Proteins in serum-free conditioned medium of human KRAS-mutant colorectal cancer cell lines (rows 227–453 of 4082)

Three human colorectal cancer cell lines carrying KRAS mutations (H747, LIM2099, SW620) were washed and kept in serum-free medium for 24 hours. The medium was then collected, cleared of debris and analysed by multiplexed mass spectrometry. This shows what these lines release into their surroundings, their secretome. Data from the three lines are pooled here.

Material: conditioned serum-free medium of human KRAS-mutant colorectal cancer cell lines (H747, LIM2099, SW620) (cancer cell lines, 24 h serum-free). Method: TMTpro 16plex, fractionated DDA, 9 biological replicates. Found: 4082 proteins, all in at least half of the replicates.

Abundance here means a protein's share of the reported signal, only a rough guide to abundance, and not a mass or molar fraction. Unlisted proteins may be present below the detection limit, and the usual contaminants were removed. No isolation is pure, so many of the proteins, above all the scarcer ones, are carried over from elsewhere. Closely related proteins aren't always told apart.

| symbol | share (%) | known location |
| --- | --- | --- |
| GARS1 | 0.087 | cytoplasm and cell projection |
| CYCS | 0.086 | mitochondrion |
| S100A11 | 0.086 | cytoplasm and nucleus |
| PCNA | 0.086 | nucleus |
| BCLAF1 | 0.085 | cytoplasm and nucleus |
| RPS9 | 0.085 | cytoplasm and nucleus |
| DLD | 0.085 | mitochondrion and nucleus |
| PABPC1 | 0.085 | cytoplasm and stress granule |
| LGALS1 | 0.084 | secreted and extracellular space |
| THOP1 | 0.084 | cytoplasm |
| RPL7A | 0.084 | cytoplasm |
| GDI2 | 0.084 | cytoplasm and membrane |
| TBCA | 0.084 | cytoplasm and cytoskeleton |
| PXDN | 0.084 | secreted and extracellular space |
| MCM6 | 0.084 | nucleus and chromosome |
| SMC1A | 0.083 | nucleus and chromosome |
| PSMB2 | 0.083 | cytoplasm and nucleus |
| SEPTIN9 | 0.083 | cytoplasm and cytoskeleton |
| PRPF8 | 0.083 | nucleus |
| TPP2 | 0.083 | cytoplasm and nucleus |
| HMGB1 | 0.083 | nucleus and chromosome |
| PRRC2C | 0.083 | cytoplasm and stress granule |
| S100A6 | 0.083 | nucleus and cytoplasm |
| GART | 0.083 |  |
| CAD | 0.083 | cytoplasm and nucleus |
| SERPINH1 | 0.082 | endoplasmic reticulum |
| ANPEP | 0.082 | cell membrane |
| LMO7 | 0.082 |  |
| RPL7 | 0.082 | cytoplasm |
| MTHFD1 | 0.081 | cytoplasm |
| RBMX | 0.08 | nucleus |
| RDX | 0.08 | cell membrane and cytoplasm |
| MCM2 | 0.08 | nucleus and chromosome |
| RPL10A | 0.08 | cytoplasm |
| ILF2 | 0.08 | nucleus and nucleolus |
| CD44 | 0.079 | cell membrane and cell projection |
| GLG1 | 0.079 | Golgi and cytoplasm |
| PSMD2 | 0.079 |  |
| RPL24 | 0.079 | cytoplasm |
| ITGB1 | 0.079 | cell membrane and cell projection |
| HSPA9 | 0.079 | mitochondrion and nucleus |
| NUDC | 0.079 | cytoplasm and cytoskeleton |
| CORO1C | 0.079 | cell membrane and cell projection |
| RARS1 | 0.078 | cytoplasm and cytosol |
| PDAP1 | 0.078 |  |
| B2M | 0.078 | secreted and cell surface |
| H4C1 | 0.078 | nucleus and chromosome |
| EIF3B | 0.078 | cytoplasm and stress granule |
| RAD23B | 0.077 | nucleus and cytoplasm |
| DARS1 | 0.077 | cytoplasm and cytosol |
| H1-5 | 0.077 | nucleus and chromosome |
| PEBP1 | 0.077 | cytoplasm |
| PSMA6 | 0.077 | cytoplasm and nucleus |
| IARS1 | 0.077 | cytoplasm and cytosol |
| EIF5A | 0.076 | cytoplasm and nucleus |
| PA2G4 | 0.076 | cytoplasm and nucleus |
| MAP1B | 0.075 | cytoplasm and cytoskeleton |
| PLS3 | 0.075 | cytoplasm |
| COL7A1 | 0.075 | secreted and extracellular space |
| CLIC1 | 0.074 | nucleus and cytoplasm |
| PSMC2 | 0.074 | cytoplasm |
| RPS4X | 0.074 | cytoplasm and nucleus |
| CST6 | 0.074 | secreted |
| ACTR3 | 0.074 | cytoplasm and cytoskeleton |
| PSMB5 | 0.074 | cytoplasm and nucleus |
| PRDX6 | 0.074 | cytoplasm and lysosome |
| TOP1 | 0.074 | nucleus and nucleolus |
| COTL1 | 0.074 | cytoplasm and cytoskeleton |
| XPO1 | 0.074 | cytoplasm and nucleus |
| DKK1 | 0.074 | secreted |
| GPC1 | 0.074 | cell membrane and endosome |
| PSMA4 | 0.073 | cytoplasm and nucleus |
| RPS8 | 0.073 | cytoplasm and membrane |
| AKR1A1 | 0.073 | cytoplasm and cytosol |
| GMPS | 0.073 | cytoplasm and cytosol |
| CSE1L | 0.073 | cytoplasm and nucleus |
| PSMC1 | 0.073 | cytoplasm and nucleus |
| RNPEP | 0.073 | secreted |
| RUVBL2 | 0.072 | nucleus and nucleoplasm |
| THRAP3 | 0.072 | nucleus and nucleoplasm |
| RPS11 | 0.072 | cytoplasm and nucleus |
| SSRP1 | 0.071 | nucleus and nucleolus |
| HNRNPD | 0.071 | nucleus and cytoplasm |
| COL5A2 | 0.071 | secreted and extracellular space |
| HMGN3 | 0.071 | nucleus |
| SERPINB6 | 0.071 | cytoplasm |
| PYGB | 0.071 |  |
| SEMA3A | 0.071 | secreted |
| LTBP2 | 0.071 | secreted and extracellular space |
| RPS16 | 0.071 | cytoplasm and nucleus |
| GDA | 0.071 |  |
| PTPRF | 0.07 | membrane |
| GSR | 0.07 | mitochondrion and cytoplasm |
| COL18A1 | 0.069 | secreted and extracellular space |
| RPS6 | 0.069 | cytoplasm and nucleus |
| SNRNP70 | 0.069 | nucleus and nucleoplasm |
| DNMT1 | 0.069 | nucleus |
| CTSB | 0.069 | lysosome and melanosome |
| DBI | 0.069 | endoplasmic reticulum and Golgi |
| MCM3 | 0.068 | nucleus and chromosome |
| ADAM10 | 0.068 | cell membrane and Golgi |
| SFN | 0.068 | cytoplasm and nucleus |
| SPOCK2 | 0.068 | secreted and extracellular space |
| HNRNPL | 0.068 | nucleus and nucleoplasm |
| HNRNPM | 0.068 | nucleus and nucleolus |
| PGM1 | 0.068 | cytoplasm |
| TMSB10 | 0.067 | cytoplasm and cytoskeleton |
| RECQL | 0.067 | nucleus |
| NOP2 | 0.067 | nucleus and nucleolus |
| RACK1 | 0.066 | cell membrane and cytoplasm |
| RPL8 | 0.066 | cytoplasm |
| MAN2A1 | 0.066 | Golgi |
| CBX3 | 0.066 | nucleus |
| GLOD4 | 0.066 | mitochondrion |
| EIF3C | 0.065 | cytoplasm |
| FUS | 0.065 | nucleus |
| PTBP1 | 0.065 | nucleus |
| NPC2 | 0.065 | secreted and endoplasmic reticulum |
| C3 | 0.065 | secreted and cell surface |
| EPB41L2 | 0.065 | cytoplasm and cytoskeleton |
| PLOD1 | 0.065 | rough endoplasmic reticulum membrane |
| MATR3 | 0.065 | nucleus |
| PLAU | 0.065 | secreted |
| LAD1 | 0.065 | secreted and extracellular space |
| RPLP0 | 0.065 | nucleus and cytoplasm |
| NID1 | 0.065 | secreted and extracellular space |
| WARS1 | 0.065 | cytoplasm |
| PGD | 0.064 | cytoplasm |
| GLUD1 | 0.063 | mitochondrion and endoplasmic reticulum |
| LAMA3 | 0.063 | secreted and extracellular space |
| PSMD1 | 0.063 |  |
| SCG2 | 0.063 | secreted |
| PNP | 0.063 | cytoplasm |
| SEPTIN7 | 0.063 | cytoplasm and chromosome |
| RSL1D1 | 0.062 | nucleus and nucleolus |
| CSPG4 | 0.062 | cell membrane and apical cell membrane |
| PSME1 | 0.062 |  |
| ARCN1 | 0.062 | cytoplasm and Golgi |
| VARS1 | 0.062 |  |
| SRRM2 | 0.062 | nucleus |
| EFTUD2 | 0.062 | nucleus |
| MYL6 | 0.062 |  |
| DHX15 | 0.062 | nucleus and nucleolus |
| SART1 | 0.061 | nucleus |
| ARHGDIA | 0.061 | cytoplasm |
| PLOD3 | 0.061 | rough endoplasmic reticulum and endoplasmic reticulum |
| RPL28 | 0.061 | cytoplasm |
| NAMPT | 0.061 | nucleus and cytoplasm |
| LARS1 | 0.061 | cytoplasm |
| SUMO2 | 0.061 | nucleus and pml body |
| CALD1 | 0.061 | cytoplasm and cytoskeleton |
| FAM3C | 0.061 | secreted and cytoplasmic vesicle |
| HNRNPUL2 | 0.06 | nucleus |
| KIF5B | 0.06 | cytoplasm and cytoskeleton |
| EIF2S2 | 0.06 | cytoplasm and cytosol |
| PFKP | 0.06 | cytoplasm |
| CLIP1 | 0.06 | cytoplasm and cytoskeleton |
| MTDH | 0.06 | endoplasmic reticulum and nucleus |
| HEXB | 0.06 | lysosome and cytoplasmic vesicle |
| COPB2 | 0.06 | cytoplasm and cytosol |
| TGM2 | 0.059 | cytoplasm and cytosol |
| RPSA | 0.059 | cell membrane and cytoplasm |
| DIAPH1 | 0.059 | cell membrane and cell projection |
| ARPC2 | 0.059 | cytoplasm and cytoskeleton |
| ATRN | 0.059 | cell membrane and secreted |
| ADAM9 | 0.059 | cell membrane and secreted |
| RCC2 | 0.059 | nucleus and nucleolus |
| G6PD | 0.059 | cytoplasm and cytosol |
| CACYBP | 0.058 | nucleus and cytoplasm |
| COL6A3 | 0.058 | secreted and extracellular space |
| CAPG | 0.058 | nucleus and cytoplasm |
| EGFR | 0.058 | cell membrane and endoplasmic reticulum |
| ERAP1 | 0.058 | endoplasmic reticulum |
| DPYSL2 | 0.058 | cytoplasm and cytosol |
| PSMC3 | 0.058 | cytoplasm and nucleus |
| EFHD2 | 0.057 | membrane raft |
| DDX5 | 0.057 | nucleus and nucleolus |
| NIBAN2 | 0.057 | cytoplasm and cytosol |
| PPP2R1A | 0.057 | cytoplasm and nucleus |
| CFH | 0.057 | secreted |
| CTNNA1 | 0.057 | cytoplasm and cytoskeleton |
| SAFB | 0.057 | nucleus |
| SPOCK1 | 0.057 | secreted and extracellular space |
| SUB1 | 0.057 | nucleus |
| RPL21 | 0.056 | cytoplasm and cytosol |
| RPL10 | 0.056 | cytoplasm |
| KRT20 | 0.056 | cytoplasm |
| ENO2 | 0.056 | cytoplasm and cell membrane |
| CAPRIN1 | 0.056 | cytoplasm and cytoplasmic ribonucleoprotein granule |
| RPL13A | 0.056 | cytoplasm |
| RANGAP1 | 0.056 | cytoplasm and nucleus |
| JPT2 | 0.056 | cytoplasm and nucleus |
| ASS1 | 0.056 | cytoplasm and cytosol |
| TJP2 | 0.056 | cell junction and adherens junction |
| DSG2 | 0.056 | cell membrane and cell junction |
| YWHAG | 0.056 | cytoplasm and cytosol |
| PSMC4 | 0.056 | cytoplasm and nucleus |
| PDLIM1 | 0.056 | cytoplasm and cytoskeleton |
| HDLBP | 0.056 | cytoplasm and nucleus |
| EEF1D | 0.056 | nucleus |
| PSMA5 | 0.056 | cytoplasm and nucleus |
| MTREX | 0.055 | nucleus and nucleoplasm |
| IDH1 | 0.055 | cytoplasm and cytosol |
| YWHAQ | 0.055 | cytoplasm |
| RPL13 | 0.055 | cytoplasm |
| ACTR2 | 0.055 | cytoplasm and cytoskeleton |
| RPS18 | 0.054 | cytoplasm |
| JUP | 0.054 | cell junction and adherens junction |
| LGALS3 | 0.054 | cytoplasm and nucleus |
| UBR4 | 0.054 | cytoplasm and cytoskeleton |
| PSMB1 | 0.054 | cytoplasm and nucleus |
| APEX1 | 0.054 | nucleus and nucleolus |
| HSPB1 | 0.054 | cytoplasm and nucleus |
| COPB1 | 0.054 | cytoplasm and Golgi |
| RO60 | 0.054 | cytoplasm |
| PSMD3 | 0.054 |  |
| CLEC11A | 0.054 | cytoplasm and secreted |
| HARS1 | 0.054 | cytoplasm |
| L1CAM | 0.053 | cell membrane and cell projection |
| CDV3 | 0.053 | cytoplasm |
| SPINT1 | 0.053 | secreted and cytoplasm |
| NSFL1C | 0.053 | nucleus and Golgi |
| GNS | 0.053 | lysosome |
| IGFBP4 | 0.053 | secreted |
| ERP29 | 0.053 | endoplasmic reticulum and melanosome |
| RPS21 | 0.053 | cytoplasm and cytosol |
| RUVBL1 | 0.053 | nucleus and nucleoplasm |